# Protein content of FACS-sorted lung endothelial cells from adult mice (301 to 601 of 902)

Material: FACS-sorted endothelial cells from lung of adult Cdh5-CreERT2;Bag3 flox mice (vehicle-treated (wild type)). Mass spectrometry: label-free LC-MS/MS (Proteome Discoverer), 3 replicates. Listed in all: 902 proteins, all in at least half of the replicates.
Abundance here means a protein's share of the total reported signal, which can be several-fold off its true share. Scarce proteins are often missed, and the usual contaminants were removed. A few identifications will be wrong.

| gene name | accession | amount (%) | found in |
| --- | --- | --- | --- |
| Rpl13 | P47963 | 0.027 | 3/3 |
| Ap2a2 | P17427 | 0.027 | 3/3 |
| Hp1bp3 | Q3TEA8 | 0.027 | 3/3 |
| Mdh1 | A0A5F8MPN8 | 0.027 | 3/3 |
| Hpcal1 | P62748 | 0.027 | 3/3 |
| Mcam | Q8R2Y2 | 0.027 | 3/3 |
| Pdhb | Q9D051 | 0.027 | 3/3 |
| Eef1d | P57776 | 0.027 | 3/3 |
| H2bc26 | Q8CGP0 | 0.027 | 3/3 |
| Hpgd | Q8VCC1 | 0.026 | 3/3 |
| Ywhab | Q9CQV8 | 0.026 | 3/3 |
| Cct6a | P80317 | 0.026 | 3/3 |
| Rps16 | P14131 | 0.026 | 3/3 |
| Eftud2 | A2AH85 | 0.026 | 3/3 |
| Rpl7 | F6XI62 | 0.026 | 3/3 |
| Adgrf5 | G5E8Q8 | 0.026 | 3/3 |
| Dnm2 | G3X9G4 | 0.026 | 3/3 |
| Gpd2 | A2AQR0 | 0.026 | 3/3 |
| Rpl3 | P27659 | 0.026 | 3/3 |
| Ralb | Q9JIW9 | 0.026 | 3/3 |
| Cdc42 | P60766 | 0.025 | 3/3 |
| Rpl26 | P61255 | 0.025 | 3/3 |
| Utrn | E9Q6R7 | 0.025 | 3/3 |
| Rps14 | P62264 | 0.025 | 3/3 |
| Rtn4 | Q99P72 | 0.025 | 3/3 |
| Sf3b1 | G5E866 | 0.025 | 3/3 |
| Arpc2 | Q9CVB6 | 0.025 | 3/3 |
| Rps10 | P63325 | 0.025 | 3/3 |
| Mtco2 | P00405 | 0.025 | 3/3 |
| Actr2 | P61161 | 0.025 | 3/3 |
| Tufm | Q8BFR5 | 0.025 | 3/3 |
| Arpc4 | P59999 | 0.025 | 3/3 |
| Tmcc2 | Q80W04 | 0.024 | 3/3 |
| Esam | Q925F2 | 0.024 | 3/3 |
| Pura | P42669 | 0.024 | 3/3 |
| Nucb1 | Q02819 | 0.024 | 3/3 |
| Top1 | Q04750 | 0.024 | 3/3 |
| Hadh | Q61425 | 0.024 | 3/3 |
| Myh11 | A0A338P6K2 | 0.024 | 3/3 |
| Trim28 | Q62318 | 0.024 | 3/3 |
| Rpn2 | Q9DBG6 | 0.024 | 3/3 |
| Hsp90aa1 | P07901 | 0.024 | 3/3 |
| Sun1 | Q9D666 | 0.024 | 3/3 |
| Pgrmc1 | O55022 | 0.024 | 3/3 |
| Mecp2 | Q9Z2D6 | 0.024 | 3/3 |
| Tpi1 | P17751 | 0.024 | 3/3 |
| Mvp | E9Q3X0 | 0.023 | 3/3 |
| Bcam | Q9R069 | 0.023 | 3/3 |
| Syncrip | A0AA74KTA7 | 0.023 | 3/3 |
| Ssr1 | A0A286YCG8 | 0.023 | 3/3 |
| Rab14 | Q91V41 | 0.023 | 3/3 |
| Pcbp1 | P60335 | 0.023 | 3/3 |
| Tagln2 | Q9WVA4 | 0.023 | 3/3 |
| Pof1b | Q8K4L4 | 0.023 | 3/3 |
| Pon2 | Q62086 | 0.023 | 3/3 |
| Coro1a | O89053 | 0.023 | 3/3 |
| Rab8b | P61028 | 0.023 | 3/3 |
| Cct8 | P42932 | 0.023 | 3/3 |
| Dlat | Q8BMF4 | 0.023 | 3/3 |
| Acaa2 | Q8BWT1 | 0.023 | 3/3 |
| Sorbs1 | A0A286YCI8 | 0.023 | 3/3 |
| Acot2 | Q9QYR9 | 0.022 | 3/3 |
| Ddah2 | Q99LD8 | 0.022 | 3/3 |
| Anxa4 | P97429 | 0.022 | 3/3 |
| Prdx5 | P99029 | 0.022 | 3/3 |
| Tmed9 | Q99KF1 | 0.022 | 3/3 |
| Arpc5 | Q9CPW4 | 0.022 | 3/3 |
| Wdr1 | O88342 | 0.022 | 3/3 |
| Eif5a | P63242 | 0.022 | 3/3 |
| Apmap | Q9D7N9 | 0.022 | 3/3 |
| Gnaq | P21279 | 0.022 | 3/3 |
| Pdha1 | P35486 | 0.022 | 3/3 |
| Por | P37040 | 0.022 | 3/3 |
| Capns1 | O88456 | 0.022 | 3/3 |
| Rpl14 | Q9CR57 | 0.021 | 3/3 |
| Atp2b1 | G5E829 | 0.021 | 3/3 |
| Eef1b | O70251 | 0.021 | 3/3 |
| Psmb1 | O09061 | 0.021 | 3/3 |
| Smarcc2 | Q6PDG5 | 0.021 | 3/3 |
| Sucla2 | Q9Z2I9 | 0.021 | 3/3 |
| Ahcy | P50247 | 0.021 | 3/3 |
| Capzb | A2AMW0 | 0.021 | 3/3 |
| Ddx3x | Q62167 | 0.021 | 3/3 |
| Aldh6a1 | Q9EQ20 | 0.021 | 3/3 |
| Ass1 | P16460 | 0.021 | 3/3 |
| Snrnp200 | Q6P4T2 | 0.021 | 3/3 |
| Cyfip1 | Q7TMB8 | 0.021 | 3/3 |
| Pfn1 | P62962 | 0.021 | 3/3 |
| Tmem43 | Q9DBS1 | 0.02 | 3/3 |
| Snrpd1 | P62315 | 0.02 | 3/3 |
| Dusp3 | B1AQF4 | 0.02 | 3/3 |
| Epb41l2 | O70318 | 0.02 | 3/3 |
| Hnrnpa0 | Q9CX86 | 0.02 | 3/3 |
| Fmo2 | Q8K2I3 | 0.02 | 3/3 |
| Sfxn3 | Q91V61 | 0.02 | 3/3 |
| U2af2 | P26369 | 0.02 | 3/3 |
| Akr1a1 | Q9JII6 | 0.02 | 3/3 |
| Cemip2 | Q5FWI3 | 0.02 | 3/3 |
| Hspe1 | Q64433 | 0.02 | 3/3 |
| Cox4i1 | P19783 | 0.02 | 3/3 |
| Ssb | P32067 | 0.02 | 3/3 |
| Snrpd2 | P62317 | 0.02 | 3/3 |
| Rras | P10833 | 0.019 | 3/3 |
| Slc25a12 | Q8BH59 | 0.019 | 3/3 |
| Psma1 | Q9R1P4 | 0.019 | 3/3 |
| Ece1 | Q4PZA2 | 0.019 | 3/3 |
| Snx2 | Q9CWK8 | 0.019 | 3/3 |
| Rpl24 | Q8BP67 | 0.019 | 3/3 |
| Lman1 | Q9D0F3 | 0.019 | 3/3 |
| Gm45713 | A0A1B0GS68 | 0.019 | 3/3 |
| Pitpna | P53810 | 0.019 | 3/3 |
| Tmod3 | Q9JHJ0 | 0.019 | 3/3 |
| Ywhaq | P68254 | 0.019 | 3/3 |
| Nup210 | Q9QY81 | 0.019 | 3/3 |
| Kif5b | Q61768 | 0.019 | 3/3 |
| Dctn2 | Q99KJ8 | 0.019 | 3/3 |
| Lbr | Q3U9G9 | 0.019 | 3/3 |
| Selenbp1 | P17563 | 0.019 | 3/3 |
| Rrbp1 | Q99PL5 | 0.019 | 3/3 |
| Scarb2 | O35114 | 0.018 | 3/3 |
| Crip2 | Q9DCT8 | 0.018 | 3/3 |
| Dhx15 | O35286 | 0.018 | 3/3 |
| Ctsd | P18242 | 0.018 | 3/3 |
| Itih3 | Q61704 | 0.018 | 3/3 |
| Nono | Q99K48 | 0.018 | 3/3 |
| Erlin2 | Q8BFZ9 | 0.018 | 3/3 |
| Hsd17b4 | P51660 | 0.018 | 3/3 |
| Mylk | B1B1A8 | 0.018 | 3/3 |
| Ilk | O55222 | 0.018 | 3/3 |
| Tppp3 | Q9CRB6 | 0.018 | 3/3 |
| Rbbp4 | Q60972 | 0.018 | 3/3 |
| Vamp3 | P63024 | 0.018 | 3/3 |
| Arhgap1 | A2AH25 | 0.017 | 3/3 |
| Hspa4 | Q3U2G2 | 0.017 | 3/3 |
| Myo6 | V9GX76 | 0.017 | 3/3 |
| Dpp4 | P28843 | 0.017 | 3/3 |
| Gstm2 | P15626 | 0.017 | 3/3 |
| Rpl18 | P35980 | 0.017 | 3/3 |
| Dctn1 | O08788 | 0.017 | 3/3 |
| Rpl9-ps6 | A0A140T8T4 | 0.017 | 3/3 |
| Coro1c | Q9WUM4 | 0.017 | 3/3 |
| Pgm2 | Q7TSV4 | 0.017 | 3/3 |
| Aldh3a2 | B1ATI0 | 0.017 | 3/3 |
| Fh | P97807 | 0.017 | 3/3 |
| Rbmx | Q9WV02 | 0.016 | 3/3 |
| Prkcsh | O08795 | 0.016 | 3/3 |
| Prkar2a | Q8K1M3 | 0.016 | 3/3 |
| Fbln1 | Q08879 | 0.016 | 3/3 |
| Rps6ka1 | F6Q8A4 | 0.016 | 3/3 |
| Phb2 | O35129 | 0.016 | 3/3 |
| FAM120A | Q6A0A9 | 0.016 | 3/3 |
| Rbm14 | Q8C2Q3 | 0.016 | 3/3 |
| NP_001185927 | NP_001185927 | 0.016 | 3/3 |
| Acadvl | P50544 | 0.016 | 3/3 |
| Hip1 | Q8VD75 | 0.016 | 3/3 |
| Rpl27 | P61358 | 0.016 | 3/3 |
| Ybx3 | Q9JKB3 | 0.016 | 3/3 |
| Actr1a | P61164 | 0.016 | 3/3 |
| Krt8 | P11679 | 0.016 | 3/3 |
| Itga3 | Q62470 | 0.016 | 3/3 |
| Lum | P51885 | 0.016 | 3/3 |
| Rps18-ps6 | F6YVP7 | 0.016 | 3/3 |
| Npm1 | Q61937 | 0.016 | 3/3 |
| Add3 | Q9QYB5 | 0.016 | 3/3 |
| Hspa1b | P17879 | 0.015 | 3/3 |
| Icam1 | P13597 | 0.015 | 3/3 |
| Mta2 | Q9R190 | 0.015 | 3/3 |
| Erh | P84089 | 0.015 | 3/3 |
| Septin9 | Q80UG5 | 0.015 | 3/3 |
| Etfa | Q99LC5 | 0.015 | 3/3 |
| Camk2d | A0A0G2JGS4 | 0.015 | 3/3 |
| Cyb5b | Q9CQX2 | 0.015 | 3/3 |
| Serpinf1 | P97298 | 0.015 | 3/3 |
| Rbm25 | B2RY56 | 0.015 | 3/3 |
| Shank3 | Q4ACU6 | 0.015 | 3/3 |
| Cct4 | P80315 | 0.015 | 3/3 |
| Tmem109 | Q3UBX0 | 0.015 | 3/3 |
| Add1 | Q9QYC0 | 0.015 | 3/3 |
| Ca2 | P00920 | 0.015 | 3/3 |
| Sf3b2 | Q3UJB0 | 0.015 | 3/3 |
| Ager | Q62151 | 0.015 | 3/3 |
| S100a13 | A0A0A0MQ90 | 0.015 | 3/3 |
| Serpinb6a | F8WIV2 | 0.014 | 3/3 |
| Banf1 | O54962 | 0.014 | 3/3 |
| Rps24 | P62849 | 0.014 | 3/3 |
| Gstp1 | P19157 | 0.014 | 3/3 |
| Pgd | Q9DCD0 | 0.014 | 3/3 |
| Rpl38 | Q9JJI8 | 0.014 | 3/3 |
| Kctd12 | A0A0R4J2B2 | 0.014 | 3/3 |
| Lamp2 | P17047 | 0.014 | 3/3 |
| Atp6v1a | P50516 | 0.014 | 3/3 |
| Endod1 | Q8C522 | 0.014 | 3/3 |
| Map4 | P27546 | 0.014 | 3/3 |
| Ablim1 | E9QK41 | 0.014 | 3/3 |
| Atp1b3 | P97370 | 0.014 | 3/3 |
| Anxa11 | P97384 | 0.014 | 3/3 |
| Cpne1 | Q8C166 | 0.014 | 3/3 |
| Parvb | Q9ES46 | 0.014 | 3/3 |
| Myl9 | Q9CQ19 | 0.014 | 3/3 |
| Idh3a | A0A1L1STE6 | 0.014 | 3/3 |
| Esd | H3BKH6 | 0.014 | 3/3 |
| Pdcd6ip | Q9WU78 | 0.014 | 3/3 |
| Rcn2 | Q8BP92 | 0.014 | 3/3 |
| Fbl | P35550 | 0.013 | 3/3 |
| Gnas | Q6R0H7 | 0.013 | 3/3 |
| Khdrbs1 | Q60749 | 0.013 | 3/3 |
| Rps19 | D3Z722 | 0.013 | 3/3 |
| Prpf19 | Q99KP6 | 0.013 | 3/3 |
| Cmpk2 | Q3U5Q7 | 0.013 | 3/3 |
| Sun2 | Q8BJS4 | 0.013 | 3/3 |
| Rack1 | P68040 | 0.013 | 3/3 |
| Rpl22 | P67984 | 0.013 | 3/3 |
| C1qbp | Q8R5L1 | 0.013 | 3/3 |
| Rsu1 | Q01730 | 0.013 | 3/3 |
| Rab2a | P53994 | 0.013 | 3/3 |
| Gdi1 | P50396 | 0.013 | 3/3 |
| Asah1 | Q9WV54 | 0.013 | 3/3 |
| Hdgf | A0AA74KSY4 | 0.013 | 3/3 |
| Psma2 | P49722 | 0.013 | 3/3 |
| Pebp1 | P70296 | 0.013 | 3/3 |
| Eif4a3l2 | A0A0N4SVP8 | 0.013 | 3/3 |
| Ruvbl1 | P60122 | 0.013 | 3/3 |
| Gbp2 | Q9Z0E6 | 0.013 | 3/3 |
| Uqcrb | Q9CQB4 | 0.013 | 2/3 |
| Uqcrfs1 | Q9CR68 | 0.013 | 3/3 |
| Ckb | Q04447 | 0.013 | 3/3 |
| Myh14 | Q6URW6 | 0.013 | 3/3 |
| Ap2s1 | P62743 | 0.013 | 3/3 |
| Des | P31001 | 0.013 | 3/3 |
| Fasn | P19096 | 0.013 | 3/3 |
| Itga6 | A0A5F8MPB5 | 0.013 | 3/3 |
| Atp5pd | Q9DCX2 | 0.012 | 3/3 |
| Rps7 | P62082 | 0.012 | 3/3 |
| Myef2 | Q8C854 | 0.012 | 3/3 |
| Hspg2 | E9PZ16 | 0.012 | 3/3 |
| Col6a1 | Q04857 | 0.012 | 3/3 |
| Lgals3 | P16110 | 0.012 | 3/3 |
| Matr3 | Q8K310 | 0.012 | 3/3 |
| Nup93 | Q8BJ71 | 0.012 | 3/3 |
| St13 | Q99L47 | 0.012 | 3/3 |
| Tf | Q921I1 | 0.012 | 3/3 |
| Rtcb | Q99LF4 | 0.012 | 3/3 |
| Pkp1 | P97350 | 0.012 | 3/3 |
| Ywhah | P68510 | 0.012 | 3/3 |
| Stat1 | A0A087WSP5 | 0.012 | 3/3 |
| Acaa1a | Q921H8 | 0.012 | 3/3 |
| Serpinb1a | Q9D154 | 0.012 | 3/3 |
| Acadm | P45952 | 0.012 | 3/3 |
| Cmpk1 | A0A0R4J093 | 0.012 | 3/3 |
| Acot9 | Q9R0X4 | 0.012 | 3/3 |
| Hnrnpdl | D3YTQ3 | 0.012 | 3/3 |
| NP_112419 | NP_112419 | 0.011 | 3/3 |
| Mapre1 | Q61166 | 0.011 | 3/3 |
| Hars1 | Q61035 | 0.011 | 3/3 |
| Rps17 | P63276 | 0.011 | 3/3 |
| Gnao1 | P18872 | 0.011 | 3/3 |
| Tpm1 | E9Q456 | 0.011 | 3/3 |
| Tpr | F6ZDS4 | 0.011 | 3/3 |
| Pgam1 | Q9DBJ1 | 0.011 | 3/3 |
| Atp5po | Q9DB20 | 0.011 | 3/3 |
| Septin4 | A0A5F8MP96 | 0.011 | 3/3 |
| Dhrs7 | A0A1Y7VN19 | 0.011 | 3/3 |
| Septin8 | B1AQZ0 | 0.011 | 3/3 |
| Nras | P08556 | 0.011 | 3/3 |
| Dpysl3 | E9PWE8 | 0.011 | 3/3 |
| Psmb9 | A0A0R4J256 | 0.011 | 3/3 |
| Uggt1 | Q6P5E4 | 0.01 | 3/3 |
| Hal | P35492 | 0.01 | 3/3 |
| Ftl1 | P29391 | 0.01 | 3/3 |
| Csrp1 | P97315 | 0.01 | 3/3 |
| Rbm8a | Q9CWZ3 | 0.01 | 3/3 |
| Ywhag | P61982 | 0.01 | 3/3 |
| Impdh1 | F7DEU6 | 0.01 | 3/3 |
| Snd1 | Q78PY7 | 0.01 | 3/3 |
| Lamp1 | P11438 | 0.01 | 3/3 |
| Septin7 | E9Q1G8 | 0.0099 | 3/3 |
| Hsd17b11 | Q9EQ06 | 0.0099 | 3/3 |
| Aldh1a1 | P24549 | 0.0098 | 3/3 |
| F11r | O88792 | 0.0098 | 3/3 |
| Sf3a3 | Q9D554 | 0.0097 | 3/3 |
| Psmd2 | Q8VDM4 | 0.0097 | 3/3 |
| Qki | Q9QYS9 | 0.0096 | 3/3 |
| Ewsr1 | Q5SUS9 | 0.0096 | 3/3 |
| Pdlim5 | D9J302 | 0.0096 | 3/3 |
| Npepps | Q11011 | 0.0095 | 3/3 |
| Niban2 | Q8R1F1 | 0.0094 | 3/3 |
| Kpnb1 | P70168 | 0.0094 | 3/3 |
| Gatd3 | Q9D172 | 0.0093 | 3/3 |
| Ap2b1 | H3BIY9 | 0.0093 | 3/3 |
| C3 | P01027 | 0.0093 | 3/3 |
| Ssr4 | Q9D8L3 | 0.0092 | 3/3 |
| Cbr1 | P48758 | 0.0092 | 3/3 |
| Cndp2 | Q9D1A2 | 0.0091 | 3/3 |
| Ap1m1 | P35585 | 0.009 | 3/3 |
| Ncald | Q91X97 | 0.009 | 3/3 |
| Gna11 | P21278 | 0.0089 | 3/3 |
| Pls3 | B1AX58 | 0.0087 | 3/3 |
| Ndufs1 | Q91VD9 | 0.0086 | 3/3 |
| S100a4 | P07091 | 0.0086 | 3/3 |
| Sec22b | O08547 | 0.0086 | 3/3 |
| Dnaja1 | P63037 | 0.0086 | 3/3 |